**AREG – Amphiregulin, Homo sapiens [P15514]**

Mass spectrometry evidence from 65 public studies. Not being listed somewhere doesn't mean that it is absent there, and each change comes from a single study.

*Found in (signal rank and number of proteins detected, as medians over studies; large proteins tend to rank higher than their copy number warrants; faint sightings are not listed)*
• metastatic pancreatic ductal adenocarcinoma tumor | rank 1500 of 7000 (1 study)
• HPDE cells | rank 950 of 2500 (1 study)
• N/TERT-1 keratinocytes | rank 2100 of 6900 (1 study)
• LS1034 cells | rank 2700 of 7900 (1 study)
• urothelial cells | rank 2600 of 7500 (1 study)
• granulosa cells | rank 2200 of 4600 (1 study)
• N/TERT keratinocytes | rank 2300 of 4700 (1 study)
• urothelial cells (Homo sapiens with BK polyomavirus) | rank 3100 of 7500 (1 study)
• SNU-C5 cells (Homo sapiens with Escherichia coli) | rank 3700 of 9100 (1 study)
• HCT116 cells | rank 3500 of 7100 (10 studies, middle half 2800 to 3800)
• MCF7 cells | rank 4000 of 8600 (2 studies, 3500 to 4400)
• keratinocytes | rank 2700 of 4000 (1 study)
• SNU-C5 cells | rank 4100 of 8000 (1 study)
• MDA-MB-231 cells | rank 4500 of 9300 (2 studies, 3400 to 5600)
• placenta barrier model | rank 3900 of 7000 (1 study)
• DLD-1 cells | rank 4300 of 8100 (2 studies, 1900 to 6700)
• HT-29 cells | rank 4100 of 6800 (1 study)
• MIA PaCa-2 cells | rank 4100 of 6100 (1 study)
• MFM223 and MDA-MB-231 cells | rank 4500 of 6900 (1 study)
• MCF7 and T47D cells | rank 4800 of 7400 (1 study)
• Huh7 cells | rank 6500 of 11000 (1 study)

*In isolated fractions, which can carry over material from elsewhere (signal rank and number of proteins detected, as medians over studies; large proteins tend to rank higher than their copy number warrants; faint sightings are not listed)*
• keratinocytes, culture medium | rank 33 of 1600 (1 study)
• HCT116 cells, culture medium | rank 110 of 2500 (1 study)
• colorectal cancer organoids, culture medium | rank 150 of 3700 (1 study)
• N/TERT keratinocytes, culture medium | rank 100 of 740 (1 study)
• HBEC34-KT cells, culture medium | rank 160 of 1400 (1 study)
• LS1034 cells, culture medium | rank 370 of 5700 (1 study)
• SW480 cells, culture medium | rank 370 of 5100 (1 study)
• LoVo cells, culture medium | rank 270 of 2100 (1 study)
• HPDE cells, culture medium | rank 300 of 2000 (1 study)
• COLO 205 cells, culture medium | rank 400 of 2200 (1 study)
• HT-29 cells, culture medium | rank 440 of 2200 (1 study)
• MIA PaCa-2 cells, cell surface | rank 360 of 1300 (1 study)
• MIA PaCa-2 cells, culture medium | rank 520 of 2600 (2 studies, 380 to 660)
• A549 cells, culture medium | rank 640 of 2900 (2 studies, 360 to 920)
• BxPC-3 cells, culture medium | rank 730 of 2600 (1 study)
• pancreatic ductal adenocarcinoma cells, secretome | rank 860 of 3100 (1 study)
• colorectal cancer cell lines, culture medium | rank 1200 of 4100 (1 study)

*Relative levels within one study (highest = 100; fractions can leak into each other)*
• upper aerodigestive tract cancer cell lines 100, stomach cancer cell lines 44, esophagus cancer cell lines 43, urinary tract cancer cells 40, down to thyroid cancer cells 2

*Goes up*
• human A549-ACE2 cells | DZNep vs vehicle, mock-infected | quantified only in mock DZNep (n=4)
• human Caco-2 cells | TNFa-mix vs untreated | quantified only in TNFa-mix (n=6)
• human Calu-3 lung adenocarcinoma cells | ancestral SARS-CoV-2 (3 days) vs not infected | 1.3-fold (n=3)
• human Calu-3 lung adenocarcinoma cells | ancestral SARS-CoV-2 (7 days) vs UV-inactivated ancestral virus | 1.7-fold (n=3)
• human Calu-3 lung adenocarcinoma cells | ancestral SARS-CoV-2 (7 days) vs not infected | 1.6-fold (n=3)
• human Calu-3 lung adenocarcinoma cells | alpha variant SARS-CoV-2 (7 days) vs not infected | 1.7-fold (n=3)
• cultured human cells | FBL knockdown vs scrambled control, 96 h | 3.3-fold (n=3)
• human HCT116 colorectal cancer cells | BRG1 knockout after 8 months vs early time point | 3-fold (n=2)
• human HCT116 colorectal cancer cells | CSC-enriched spheroids in serum-free 3D culture vs adherent parental cells in serum-containing medium | 2.3-fold (n=3)
• human Huh7 hepatoma cells | 1 mM FAC vs untreated | 3.2-fold (n=4)
• human Huh7 hepatoma cells | 10 mM FAC vs untreated | 5.2-fold (n=4)
• human Huh7 hepatoma cells | 1 mM FAC with copper vs untreated | 3.4-fold (n=4)
• human Huh7 hepatoma cells | 10 mM FAC with copper vs untreated | 4.7-fold (n=4)
• lysosomes isolated by Lyso-IP from human K562 CRISPRi cells (total lysosomal extract) | ATP6V1E1 knockdown vs non-targeting control | 3.9-fold (n=3)
• human MCF-7 breast cancer cells | FGF2 (24 h) vs control | quantified only in FGF2 24 h (n=3)
• human MCF-7 breast cancer cells | FGF4 (24 h) vs control | quantified only in FGF4 24 h (n=3)
• human MDA-MB-231 breast cancer cells | PLXNB2 siRNA knockdown vs control siRNA, both as clusters | 2.2-fold (n=3)
• human MIA PaCa-2 pancreatic cancer cells | JPH203 plus MK-2206 vs JPH203 alone | 1.8-fold (n=3)
• culture supernatant of human N/TERT keratinocytes grown on fibronectin | HPV8-E7 wild type vs empty vector | 1.6-fold (n=6)
• human PaTu-8902 pancreatic cancer cells | 5 uM brequinar (24 h) vs DMSO | 1.5-fold (n=3)
• human PaTu-8902 pancreatic cancer cells | 500 nM brequinar (7 days) vs DMSO | 2.5-fold (n=3)
• human PaTu-8902 pancreatic cancer cells | 5 uM brequinar (7 days) vs DMSO | 5.2-fold (n=3)
• human PC3 cells | compound T (48 h) vs DMSO | 2.2-fold (n=3)
• small extracellular vesicles from human triple-negative breast cancer cells | chloroquine vs untreated | 2.3-fold (n=3)

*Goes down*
• primary normal human bronchial epithelial cells (NHBE) grown in culture | DZNep vs vehicle, mock-infected | 2.1-fold (n=6)
• secreted proteins in conditioned medium of cultured human cells | STM METTL3 inhibitor vs DMSO | 2.6-fold (n=4)
• human HCC827 lung adenocarcinoma cells | gefitinib-resistant HCC827/GR vs parental HCC827 | 2.8-fold (n=3)
• human HCT116 colon cancer cells | 40 µM berberine vs DMSO control | quantified only in control (n=3, technical repeats)
• human MCF7 breast cancer cells | long-term estrogen-deprived (LTED) vs parental, both serum-starved and unstimulated | quantified only in parental 0 min (n=3)
• human MCF7 breast cancer cells | tamoxifen-resistant (TAMR) vs parental, both serum-starved and unstimulated | quantified only in parental 0 min (n=3)
• human MCF7 breast cancer cells | long-term estrogen-deprived (LTED) cells in their own estrogen-free medium vs parental cells in normal medium | quantified only in parental (n=3)
• human MCF7 breast cancer cells | tamoxifen-resistant (TAMR) cells with 4-hydroxytamoxifen vs parental cells in normal medium | quantified only in parental (n=3)
• human MCF7 breast cancer cells | long-term estrogen deprivation vs parental regular medium | 5-fold (n=3)
• human NCI-H1944 lung adenocarcinoma cells | IFN-γ (24 h) vs no IFN-γ, both with PTP4A1 siRNA | 1.3-fold (n=3)
• human NCI-H1944 lung adenocarcinoma cells | IFN-γ (48 h) vs no IFN-γ, both with PTP4A1 siRNA | 1.8-fold (n=3)

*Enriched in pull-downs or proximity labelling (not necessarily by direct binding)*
• streptavidin pull-downs of newly synthesized extracellular matrix proteins from human NCI-H358 lung carcinoma cells grown in decellularized rat lung scaffolds | Ac4GalNAz-labelled pull-down vs vehicle (DMSO) pull-down | quantified only in scaffold Ac4GalNAz (n=3)
• streptavidin pull-downs of newly synthesized extracellular matrix proteins from human NCI-H358 lung carcinoma cell tumoroids | Ac4GalNAz-labelled pull-down vs vehicle (DMSO) pull-down | quantified only in tumoroid Ac4GalNAz (n=4)